## CKAP2L (Cytoskeleton-associated protein 2-like), Homo sapiens

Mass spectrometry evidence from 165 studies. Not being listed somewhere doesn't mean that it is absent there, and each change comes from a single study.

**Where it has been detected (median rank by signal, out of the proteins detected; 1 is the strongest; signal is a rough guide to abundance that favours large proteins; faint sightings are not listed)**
cancer cell lines	#1500 of 7300 (1 study)
OVCAR-8 cells	#1600 of 6600 (1 study)
RC-K8 cells	#1800 of 7800 (1 study)
HLE-B3 cells	#1400 of 4600 (1 study)
fibroblasts (Homo sapiens with Murine respirovirus)	#1800 of 7300 (1 study)
OCI-Ly1 cells	#2000 of 7900 (1 study)
prostate cancer cells	#1100 of 2000 (1 study)
HMC3 cells	#2700 of 8100 (2 studies, 2400 to 2900)
KBM-7 cells	#2700 of 7500 (1 study)
SNU-C5 cells (Homo sapiens with Escherichia coli)	#3000 of 9100 (1 study)
SNU-C5 cells	#2900 of 8000 (1 study)
MDA-MB-231 cells	#2800 of 6600 (7 studies, 2200 to 6000)
MD55A3 cells	#3100 of 7700 (1 study)
NALM-6 cells	#3300 of 8100 (1 study)
AC16 cells (Homo sapiens with Severe acute respiratory syndrome coronavirus 2)	#2400 of 4400 (1 study)
D283 Med cells	#3600 of 9600 (1 study)
LNCaP AI cells	#3100 of 6700 (1 study)
HaCaT cells (Homo sapiens with Human alphaherpesvirus 1)	#3100 of 6600 (1 study)
U2OS cells	#3400 of 7500 (4 studies, 2400 to 4900)
HMy2.C1R cells	#3500 of 7700 (1 study)
NCI-H929 cells	#3700 of 8500 (1 study)
BT-20 cells	#3600 of 8100 (1 study)
fibroblasts	#3500 of 7500 (2 studies, 1800 to 5200)
T-ALL cells	#3600 of 7500 (1 study)
CD4+ T cells	#3600 of 7700 (1 study)
1321N1 cells	#4300 of 11000 (1 study)
HUVEC-CS cells	#3200 of 5900 (1 study)
glioblastoma cells	#3600 of 7200 (1 study)
U937 cells	#3700 of 7300 (1 study)
MOLT-4 cells	#3300 of 5600 (2 studies, 2600 to 3900)
MEG-01 cells	#3800 of 7400 (1 study)
LX-2 cells	#3800 of 7300 (2 studies, 3200 to 4300)
RPMI 8226 cells	#3100 of 4900 (1 study)
HAP1 cells	#3900 of 7400 (6 studies, 2400 to 5900)
Flp-In 293 cells	#4000 of 7700 (1 study)
PANC-1 cells	#4100 of 7800 (1 study)
TIG-3 cells	#3800 of 6700 (1 study)
RKO cells	#3400 of 5300 (2 studies, 2200 to 4700)
PEO1 cells	#3800 of 6300 (1 study)
HT-29 cells	#3900 of 6800 (1 study)
K562 cells	#4200 of 7600 (6 studies, 1600 to 5600)
1BR3-hTERT cells	#4200 of 7400 (1 study)
HT-1080 cells	#4500 of 8500 (2 studies, 3900 to 5100)
HEL92.1.7 cells	#3700 of 5800 (1 study)
induced pluripotent stem cells	#4500 of 8400 (2 studies, 4400 to 4600)
embryoid bodies	#4200 of 7200 (1 study)
EGI-1 cells	#3800 of 5800 (1 study)
K029A cells	#4100 of 6600 (1 study)
lymphoma cell lines	#4800 of 9100 (1 study)
SUM159PT cells	#4300 of 7200 (1 study)
JJN-3 cells	#4700 of 8400 (1 study)
NCI-H1568 cells	#4400 of 7200 (1 study)
BLM cells	#4500 of 7700 (1 study)
Huh7 cells	#4900 of 9000 (4 studies, 3900 to 5900)
hTERT RPE-1 cells	#4600 of 7800 (2 studies, 3800 to 5500)
SEM cells	#4700 of 8100 (1 study)
HEK293T cells	#4700 of 8100 (7 studies, 3000 to 6300)
HFFF-TERT fibroblasts (Homo sapiens with Vaccinia virus)	#4400 of 6900 (2 studies, 3900 to 4900)
HEK293 Flp-In cells	#4900 of 8400 (1 study)
22Rv1 cells	#4700 of 7300 (1 study)
SK-MEL-147 cells	#4900 of 8000 (1 study)
LPS141 cells	#5000 of 8200 (1 study)
KM12 cells	#4500 of 6700 (1 study)
urothelial cells (Homo sapiens with BK polyomavirus)	#4800 of 7500 (1 study)
osteosarcoma cells	#4700 of 7100 (1 study)
SK-MEL-28 cells	#5800 of 11000 (1 study)
OVCAR-3 cells	#5200 of 8700 (2 studies, 5100 to 5400)
urothelial cells	#4900 of 7500 (1 study)
Jurkat cells	#5000 of 7700 (5 studies, 3800 to 5000)
Calu-3 cells (Homo sapiens with Severe acute respiratory syndrome coronavirus 2)	#4900 of 7400 (1 study)
Huh7 cells (Homo sapiens with MERS coronavirus)	#4700 of 6900 (1 study)
A375 cells	#5000 of 7900 (2 studies, 4300 to 5800)
LM2 cells	#4900 of 7400 (1 study)
THP-1 cells	#4800 of 7100 (1 study)
MM.1S cells	#5300 of 8300 (1 study)
A549 cells (Homo sapiens with Influenza A virus)	#5400 of 8600 (1 study)
foreskin fibroblasts	#5500 of 9000 (1 study)
iPSC-derived astrocytes (Homo sapiens with JC polyomavirus)	#5100 of 7600 (1 study)
NCI-H660 cells	#5700 of 9500 (1 study)
SU.86.86 cells	#5200 of 7900 (1 study)
OV231 cells	#5000 of 7200 (1 study)
HCT116 cells	#5700 of 9300 (2 studies, 5400 to 6100)
MDA-MB-468 cells	#6200 of 11000 (1 study)
A431 cells	#5300 of 7900 (1 study)
Flp-In T-REx 293 cells	#5500 of 8300 (1 study)
embryonic stem cells	#5800 of 9300 (2 studies, 5300 to 6400)
A549 cells	#5600 of 8700 (2 studies, 4600 to 6600)
HaCaT cells	#5600 of 8400 (3 studies, 2600 to 6400)
NCI-H2030 cells	#5500 of 7900 (1 study)
HEK293 cells	#5900 of 9000 (5 studies, 3700 to 6900)
SH-SY5Y cells	#6200 of 9500 (2 studies, 6000 to 6300)
SW1463 cells	#5900 of 8600 (1 study)
MIA PaCa-2 cells	#6000 of 8600 (1 study)
LS180 cells	#7500 of 11000 (1 study)

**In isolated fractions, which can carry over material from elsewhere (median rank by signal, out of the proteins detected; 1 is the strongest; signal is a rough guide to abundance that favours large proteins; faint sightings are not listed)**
U2OS cells, chromatin	#730 of 3100 (1 study)
RPE1 cells, chromatin	#940 of 4600 (1 study)
fibroblasts, nucleus (Homo sapiens with Murine respirovirus)	#1300 of 6600 (1 study)
fibroblasts, nucleus	#1400 of 6600 (1 study)
fibroblasts, organelles (Homo sapiens with Murine respirovirus)	#1500 of 6700 (1 study)
fibroblasts, organelles	#1600 of 6700 (1 study)

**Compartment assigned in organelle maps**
nucleus (UniProt gives cytoplasm and cytoskeleton)	U2OS cells, NCI-H1975 cells, NCI-H2009 cells, NCI-H727 cells, HEK293 cells, CFBE41o- cells
high-density nucleosol, including ribosome	HCC827 cells, MCF7 cells, NCI-H322 cells, U251 cells

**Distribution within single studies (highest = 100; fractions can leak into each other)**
HCC1954 cells 100, HCC1937 cells 88, BT-549 cells 77, HCC70 cells 67, down to MCF7 cells 35
BT-20 cells 100, SUM149PT cells 99, HCC38 cells 71, MDA-MB-157 cells 62, down to MCF7 cells 36
HCC1937 cells 100, MDA-MB-231 cells 94, BT-549 cells 87, HCC1599 cells 78, down to SUM185PE cells 43
U2OS cells 100, RPE1 cells 92, HEK293T cells 58, HCT116 cells 52
fractions of neural stem cells: nucleus 100, whole 41, cytosol 39

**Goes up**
CR-1-31-B (10 nM, 36 h) vs DMSO — human A375 melanoma cells — 2.3x (n=4)
EBV infection (4 days) vs uninfected — primary B cells isolated from human peripheral blood and cultured — 11x (n=3)
EBV infection (7 days) vs uninfected — primary B cells isolated from human peripheral blood and cultured — 7.4x (n=3)
EBV infection (14 days) vs uninfected — primary B cells isolated from human peripheral blood and cultured — 7.7x (n=3)
EBV infection (28 days) vs uninfected — primary B cells isolated from human peripheral blood and cultured — 7.4x (n=3)
covalent PIN1 inhibitor CL41 vs DMSO — cultured human cells — 1.4x (n=2)
polychromatophilic stage vs late basophilic stage — FACS-sorted erythroid cells from in vitro differentiation of human CD34+ hematopoietic stem and progenitor cells — 1.7x (n=4)
COX6B1 knockout vs wild type — human HEK293 cells — 2.1x (n=3)
ATP5F1B knockout vs wild type — human HEK293 cells — 2x (n=3)
MLN4924 (2 µM, 24 h) vs DMSO — human HEK293T cells — 2.3x (n=3)
chronic heat stress 39 °C for 1 day vs 37 °C, wild type — human HEK293T cells — 2.7x (n=3)
chronic heat stress 39 °C for 1 day vs 37 °C, Hsp90α knockout — human HEK293T cells — 2x (n=3)
chronic heat stress 39 °C for 4 days vs 37 °C, Hsp90α knockout — human HEK293T cells — 1.8x (n=3)
chronic heat stress 39 °C for 1 day vs 37 °C, Hsp90β knockout — human HEK293T cells — 1.5x (n=3)
chronic heat stress 39 °C for 4 days vs 37 °C, Hsp90β knockout — human HEK293T cells — 1.6x (n=3)
MG132 vs DMSO in complete medium — human HEK293T cells — 1.8x (n=4)
MLN4924 vs DMSO in complete medium — human HEK293T cells — 2.1x (n=4)
MLN4924 vs DMSO in cysteine-free medium — human HEK293T cells — 2.2x (n=4)
NCGC-6782 (1 µM, 24 h) vs DMSO — human HT-1080 cells — 1.8x (n=4)
6 h (S phase) vs 0 h after release from palbociclib arrest — human hTERT-RPE-1 cells synchronised with palbociclib — 2.3x (n=2)
10 h (G2) vs 0 h after release from palbociclib arrest — human hTERT-RPE-1 cells synchronised with palbociclib — 3.8x (n=2)
15 h (M/early G1) vs 0 h after release from palbociclib arrest — human hTERT-RPE-1 cells synchronised with palbociclib — 3.9x (n=2)
day 1 vs day 0 of neuronal differentiation — H9 human embryonic stem cells differentiating into induced neurons by NGN2 induction — 1.3x (n=2)
iPSC 201B7 vs parental dermal fibroblasts — human induced pluripotent stem cells 201B7 vs human dermal fibroblasts HDF1388 in culture — quantified only in iPSC (n=3)
day 10 of neuronal differentiation vs undifferentiated iPSCs — human KOLF2.1J iPSCs differentiated into neurons in culture — 3.5x (n=5)
day 14 of neuronal differentiation vs undifferentiated iPSCs — human KOLF2.1J iPSCs differentiated into neurons in culture — 2.8x (n=5)
erdafitinib-resistant vs parental — human JMSU1 bladder cancer cells — 1.5x (n=3)
activation for 18 h vs unstimulated — human Jurkat T cells — 2.2x (n=3)
pitavastatin plus GGPP vs pitavastatin alone, in BRAF-inhibitor resistant cells — human K029A melanoma cells — 1.3x (n=3)
squamous cell carcinoma vs adenocarcinoma — early-stage non-small cell lung cancer tumours — 1.5x (n=32)
large cell carcinoma vs adenocarcinoma — early-stage non-small cell lung cancer tumours — 1.7x (n=22)
large cell neuroendocrine carcinoma vs adenocarcinoma — early-stage non-small cell lung cancer tumours — 2.4x (n=10)
TGF-β1 vs untreated — conditioned medium of human LX-2 hepatic stellate cell line — 1.7x (n=4)
TR-57 (150 nM, 48 h) vs DMSO vehicle — human MDA-MB-231 triple-negative breast cancer cells — 3.2x (n=11)
talazoparib (50 nM, 48 h) vs DMSO — human MEL202 uveal melanoma cells with SF3B1 R625G mutation — 1.9x (n=3)
500 nM brequinar (24 h) vs DMSO — human PaTu-8902 pancreatic cancer cells — 1.8x (n=3)
5 uM brequinar (24 h) vs DMSO — human PaTu-8902 pancreatic cancer cells — 2x (n=3)
500 nM brequinar (7 days) vs DMSO — human PaTu-8902 pancreatic cancer cells — 2.1x (n=3)
5 uM brequinar (7 days) vs DMSO — human PaTu-8902 pancreatic cancer cells — 2.4x (n=3)
5 uM brequinar (24 h) vs DMSO — human PaTu-8988T pancreatic cancer cells — 1.3x (n=3)
JNJ-64619178 plus indisulam (96 h) vs DMSO — human PSN1 pancreatic cancer cells — 1.7x (n=8)
CTCF degradation by IAA (24 h) vs untreated — human SEM B-cell acute lymphoblastic leukemia cells carrying an auxin-inducible degron on CTCF — 1.4x (n=3)
CTCF degradation by IAA (48 h) vs untreated — human SEM B-cell acute lymphoblastic leukemia cells carrying an auxin-inducible degron on CTCF — 1.4x (n=3)
VZV infection (48 h) vs uninfected — human SK-N-BE2 neuroblastoma cells — 1.7x (n=12)
500 nM decitabine vs untreated — human SKOV3-IP1 ovarian cancer cells — 2.7x (n=3)
DON vs untreated — human U1 promonocytic cells latently infected with HIV-1 — 1.7x (n=3)
DON plus prostratin vs untreated — human U1 promonocytic cells latently infected with HIV-1 — 1.8x (n=3)
H2O2 (60 min) vs untreated — chromatin fraction of human U2OS cells — 2x (n=4)
DON vs untreated — human U937 promonocytic cells — 1.4x (n=3)

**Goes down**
6 Gy irradiation (48 h) vs untreated, in PBRM1 knockout cells — human 1BR3-hTERT immortalized fibroblasts — 5x (n=2)
gemcitabine plus JNK-IN-8 vs gemcitabine alone — human A375 melanoma cells — 2.8x (n=3)
vemurafenib (24 h) vs untreated — human A375 melanoma cells — quantified only in untreated (n=3)
riboflavin-deficient vs 1 µM riboflavin medium, 144 h — human A375 melanoma cells — 2.2x (n=5)
gefitinib (48 h) vs untreated, both with control siRNA — human A431 epidermoid carcinoma cells — 1.6x (n=3)
gefitinib (48 h) vs untreated, both with BCL6 siRNA — human A431 epidermoid carcinoma cells — 1.3x (n=3)
SARS-CoV-2 infection (24 h) vs uninfected — human A549-ACE2 cells — 1.4x (n=2)
doxycycline-induced EWSR1-FLI1 knockdown vs untreated — human A673 Ewing sarcoma cells with doxycycline-inducible EWSR1-FLI1 shRNA — 2x (n=3)
1 µM Compound X (18 h) vs DMSO vehicle — primary human intrahepatic cholangiocytes grown in culture — 1.9x (n=3)
3 µM Compound X (18 h) vs DMSO vehicle — primary human intrahepatic cholangiocytes grown in culture — 2.2x (n=3)
5 µM FRB44 vs untreated — patient-derived GNS166 glioma stem cells cultured as adherent neural stem cell cultures — 2.6x (n=4)
5 µM FRB56 vs untreated — patient-derived GNS166 glioma stem cells cultured as adherent neural stem cell cultures — 3.4x (n=4)
BI03058451 (1 µM, 24 h) vs DMSO — human HEK293 cells — 1.4x (n=3)
cycloheximide (100 µg/ml, 24 h) vs DMSO — human HEK293 cells — 1.4x (n=3)
CC-885 (1 µM, 24 h) vs DMSO — human HEK293 cells — 1.4x (n=3)
acetaminophen vs DMSO vehicle — human HepG2 hepatoma cells — 1.8x (n=3)
CD44 siRNA knockdown vs control — human Hs578T breast cancer cells — 1.6x (n=3)
RSL3 vs vehicle (DMSO) — human HT-1080 fibrosarcoma cells — 1.7x (n=3)
PHD2 and GSTP1 double knockout vs control — human HT29 colorectal cancer cells — 1.6x (n=3)
10 mM FAC with copper vs 10 mM FAC alone — human Huh7 hepatoma cells — 1.5x (n=4)
replicative senescent vs proliferative, both ATP-supplemented — NP-40-insoluble fraction of human IMR90 lung fibroblasts — 1.8x (n=4)
Inflachromene (5 days) vs untreated — proliferative early-passage human IMR90 lung fibroblasts — quantified only in untreated (n=3)
serum starvation (0.01% FBS, 1 day) vs complete medium — proliferative early-passage human IMR90 lung fibroblasts — quantified only in untreated (n=3)
replicative senescence vs proliferative — human IMR90 lung fibroblasts — 1.6x (n=4)
replicative senescence vs proliferative, both treated with 8 uM Bortezomib for 4 h — human IMR90 lung fibroblasts — 1.5x (n=4)
day 4 vs day 0 of neuronal differentiation — H9 human embryonic stem cells differentiating into induced neurons by NGN2 induction — 1.4x (n=2)
day 60 vs day 5 of maturation, wild type — human iPSC-derived cardiomyocytes — quantified only in WT day 5 (n=3)
day 60 vs day 5 of maturation, cTnC D65A mutant — human iPSC-derived cardiomyocytes — quantified only in D65A day 5 (n=3)
day 7 of differentiation vs day 0 iPSCs — human Ff-I01 iPSCs differentiated into hepatocyte-like cells in 2D culture — 1.7x (n=3)
day 13 of differentiation vs day 0 iPSCs — human Ff-I01 iPSCs differentiated into hepatocyte-like cells in 2D culture — 5.1x (n=3)
day 17 of differentiation vs day 0 iPSCs — human Ff-I01 iPSCs differentiated into hepatocyte-like cells in 2D culture — 5.9x (n=2)
day 21 of differentiation vs day 0 iPSCs — human Ff-I01 iPSCs differentiated into hepatocyte-like cells in 2D culture — 8.7x (n=3)
pitavastatin (24 h) vs DMSO, in BRAF-inhibitor resistant cells — human K029A melanoma cells — 1.3x (n=3)
imatinib-resistant ImR vs parental K562, both drug-free — human K562 chronic myeloid leukemia cells and their imatinib-resistant derivative ImR — 1.9x (n=4)
differentiation day 1 (24 h) vs proliferating myoblasts (day -1) — immortalized human KM155C25 skeletal muscle satellite cells — 2.3x (n=3)
differentiation day 2 (48 h) vs proliferating myoblasts (day -1) — immortalized human KM155C25 skeletal muscle satellite cells — 5.6x (n=3)
differentiation day 3 (72 h) vs proliferating myoblasts (day -1) — immortalized human KM155C25 skeletal muscle satellite cells — 6x (n=3)
differentiation day 4 (96 h) vs proliferating myoblasts (day -1) — immortalized human KM155C25 skeletal muscle satellite cells — 5.5x (n=3)
compound T (48 h) vs DMSO — human LNCaP cells — 2x (n=3)
CD44 siRNA knockdown vs control — human MDA-MB-231 breast cancer cells — 1.4x (n=3)
palbociclib (7 days) vs DMSO, in serum-containing medium — human MDA-MB-231 breast cancer cells — 2.6x (n=2)
palbociclib (7 days) vs DMSO, serum-free medium for the last 24 h — human MDA-MB-231 breast cancer cells — 3.4x (n=3)
palbociclib (24 h) vs DMSO — human MM.1S multiple myeloma cells — 2.2x (n=2)
YKL-06-102 (24 h) vs DMSO — human MM.1S multiple myeloma cells — 1.9x (n=2)
dexamethasone vs solvent control — human MM1.S multiple myeloma cells — 1.6x (n=4)
ALKAL2 with lorlatinib vs ALKAL2 alone, 24 h — human NB1 neuroblastoma cells — 1.5x (n=2)
IFN-γ (48 h) vs no IFN-γ, both with negative control siRNA — human NCI-H1944 lung adenocarcinoma cells — 1.4x (n=3)
IFN-γ (24 h) vs no IFN-γ, both with PTP4A1 siRNA — human NCI-H1944 lung adenocarcinoma cells — 1.5x (n=3)
IFN-γ (48 h) vs no IFN-γ, both with PTP4A1 siRNA — human NCI-H1944 lung adenocarcinoma cells — 1.9x (n=3)
doxycycline-induced CDS2 knockout vs DMSO vehicle — human OMM2.5 uveal melanoma cells expressing Cas9 with a doxycycline-inducible CDS2 sgRNA — 5.2x (n=3)
RMC-7977 (24 h) vs DMSO — human PANC-1 pancreatic cancer cells — 2.2x (n=3)
RMC-7977 (168 h) vs DMSO — human PANC-1 pancreatic cancer cells — 2.9x (n=3)
differentiation for 10 days vs undifferentiated, wild type — human SH-SY5Y neuroblastoma cells — quantified only in WT undifferentiated (n=3)
MPP8 knockout vs non-targeting control — human SK-N-BE2 neuroblastoma cells expressing Cas9 — quantified only in NTC control (n=3)
acidic pH 6.4 vs pH 7.4, both in hypoxia — human SW1222 colorectal cancer cells — 3.1x (n=3)
SW620 vs SW480 cells — human SW620 colorectal adenocarcinoma cells vs human SW480 colorectal adenocarcinoma cells — 1.5x (n=3)
Nutlin-3a (24 h) vs DMSO, in parental cells — human U2OS osteosarcoma cells — 8x (n=10)
Nutlin-3a (24 h) vs DMSO, in RFX7 knock-out cells — human U2OS osteosarcoma cells — 29x (n=10)
TBXT-inhibiting DARPin D4 vs control DARPin E3_5, both with non-targeting sgRNA — human UM-Chor1 chordoma cells expressing Cas9 — 2.8x (n=3)
100 mM ethanol for 48 h vs untreated — human VL-17A cells (HepG2 derivative overexpressing alcohol dehydrogenase and CYP2E1) — 2.6x (n=5)

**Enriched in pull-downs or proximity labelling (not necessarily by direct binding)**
BioID-Myc-EYA4 pull-down vs BioID-Myc alone — streptavidin pull-downs of biotinylated proteins from human HEK293T cells expressing BioID-Myc constructs — 16x (n=4)
HBc-HA pull-down vs empty vector control pull-down — anti-HA pull-downs from human HepG2-NTCP cells transfected with empty vector or HA-tagged hepatitis B virus core protein — quantified only in HBc-HA (n=3)
TurboID-CSN5 with biotin vs without biotin — streptavidin pull-downs from human RPMI8226 cells expressing TurboID-CSN5 — quantified only in biotin (n=3)
Flag-Tet2CD pull-down vs empty vector pull-down — anti-FLAG pull-downs from human SW620 colon cancer cells — quantified only in SW620 Tet2CD (n=3, technical repeats)
MX2-TurboID fusion vs TurboID released from MX2 (T2A control), both infected with HSV-1 — streptavidin pull-downs of biotinylated proteins from human U87-MG cells expressing doxycycline-induced MX2 constructs with TurboID — 2.2x (n=4)

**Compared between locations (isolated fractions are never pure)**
immortalized HCMEC/D3 cells vs primary HBMVEC — Homo sapiens — 3.4x higher (n=3)
nucleus vs whole cell input — human neural stem cells — 2.2x higher (n=4)
nucleus vs cytosol — human neural stem cells — 2.5x higher (n=4)

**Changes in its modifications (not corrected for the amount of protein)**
S287 phosphorylation (Q8IYA6): USP7 inhibitor (2 h) vs untreated — human retinal pigment epithelial cells — 2x higher (n=3)
S287 phosphorylation (Q8IYA6): USP7 inhibitor (4 h) vs untreated — human retinal pigment epithelial cells — 3.8x higher (n=2)
S287 phosphorylation (Q8IYA6): okadaic acid vs untreated — human retinal pigment epithelial cells — 1.4x higher (n=3)
S503 phosphorylation (Q8IYA6): brigatinib (2.5 µM, 24 h) vs untreated — human OVCAR-8 ovarian cancer cells — 5x lower (n=3)
T393 phosphorylation (Q8IYA6): 10% serum (10 min) vs untreated — human DLD-1 cells — 4.7x higher (n=4)
T742 phosphorylation (Q8IYA6): 10% serum (10 min) vs untreated — human ML-1 cells — 4x lower (n=4)
T742 phosphorylation (Q8IYA6): DYRK1A(WT)-SFB overexpression vs parental — human RPE-1 retinal pigment epithelial cells — 4.5x lower (n=4)
T742 phosphorylation (Q8IYA6): kinase-dead DYRK1A(K188R)-SFB vs wild-type DYRK1A-SFB overexpression — human RPE-1 retinal pigment epithelial cells — 4.1x higher (n=4)
T742 and/or S745 phosphorylation (Q8IYA6): cisplatin for 24 h vs untreated, V5-CT45 cells — human OVCAR5 ovarian cancer cells — 2.4x higher (n=4)